== Oryza sativa Os04g0652700 (Aspergillus nuclease S1) [B9FCW0] ==

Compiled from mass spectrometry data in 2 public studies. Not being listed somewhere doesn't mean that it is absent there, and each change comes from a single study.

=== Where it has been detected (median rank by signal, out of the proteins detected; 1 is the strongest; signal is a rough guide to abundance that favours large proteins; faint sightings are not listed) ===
seedling: #480 of 4200 (1 study)
shoot: #1100 of 4300 (1 study)
shoot (Oryza sativa with Rhizoctonia solani): #1200 of 4300 (1 study)